Title: Lipid species in cultured human ovarian cancer cell lines

Ovarian cancer cell lines from a large encyclopedia of cancer cell lines were cultured without treatment in serum-containing media. Their lipids were extracted with cold isopropanol and measured by targeted LC-MS covering phospholipids, sphingomyelins, glycerolipids and cholesteryl esters.

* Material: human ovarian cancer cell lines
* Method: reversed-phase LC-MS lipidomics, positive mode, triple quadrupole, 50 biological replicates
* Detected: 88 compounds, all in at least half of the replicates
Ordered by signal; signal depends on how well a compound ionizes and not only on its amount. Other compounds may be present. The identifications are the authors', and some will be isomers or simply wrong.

* PC 34:1
* PC 32:1
* PC 36:2
* PC 34:2
* SM 34:1;O2
* SM 40:1;O2
* PC 36:1
* PC 36:4
* PC 32:0
* SM with a 24:1 acyl chain
* PC 36:3
* SM with a 22:1 acyl chain; detected in 43 of 50
* PC 38:5
* PC 38:4
* SM 34:2;O2
* PC 38:6
* PC 38:2
* PC 32:2
* LPC 16:0
* TG 52:2
* CE 18:1
* LPC 18:0
* SM with a 14:0 acyl chain
* CE 20:4
* TG 54:3
* TG 50:1
* LPC 20:4
* SM with a 24:0 acyl chain; detected in 41 of 50
* LPC 20:3; detected in 39 of 50
* TG 52:3
* TG 50:2
* TG 52:1
* CE 18:2
* LPC 18:1
* TG 54:2
* CE 22:6
* PC 34:3; detected in 47 of 50
* TG 54:4
* SM with a 18:0 acyl chain; detected in 49 of 50
* TG 56:6; detected in 43 of 50
* PC 34:4; detected in 45 of 50
* TG 54:6; detected in 49 of 50
* SM with a 18:1 acyl chain
* CE 16:1
* TG 48:1
* TG 54:5; detected in 45 of 50
* TG 56:3; detected in 48 of 50
* TG 48:2; detected in 49 of 50
* TG 56:7; detected in 40 of 50
* PC 40:6; detected in 42 of 50
* TG 56:8; detected in 34 of 50
* TG 50:3; detected in 46 of 50
* DG 34:1
* TG 52:4; detected in 46 of 50
* TG 56:5; detected in 41 of 50
* LPE 18:0; detected in 48 of 50
* CE 16:0
* TG 56:4; detected in 40 of 50
* TG 54:7; detected in 44 of 50
* CE 20:5
* DG 36:1
* LPE 22:6
* DG 34:2
* TG 48:0; detected in 49 of 50
* TG 58:7; detected in 45 of 50
* CE 20:3
* TG 58:6; detected in 43 of 50
* TG 58:8; detected in 41 of 50
* LPC 22:6
* TG 46:1; detected in 43 of 50
* TG 52:5; detected in 38 of 50
* TG 54:1; detected in 37 of 50
* TG 50:0; detected in 39 of 50
* LPE 18:1; detected in 49 of 50
* TG 46:0; detected in 36 of 50
* TG 56:2; detected in 41 of 50
* DG 36:2; detected in 43 of 50
* CE 18:3
* CE 18:0; detected in 48 of 50
* LPC 16:1; detected in 48 of 50
* TG 46:2; detected in 30 of 50
* SM with a 18:2 acyl chain; detected in 37 of 50
* LPE 16:0; detected in 46 of 50
* LPE 20:4; detected in 36 of 50
* TG 48:3; detected in 38 of 50
* LPC 18:2; detected in 45 of 50
* LPC 14:0; detected in 42 of 50
* CE 14:0; detected in 39 of 50

The list is headed by common membrane phosphatidylcholines and the sphingomyelin SM 34:1;O2. Lysophosphatidylcholines, cholesteryl esters and triglycerides make up the middle and lower ranks.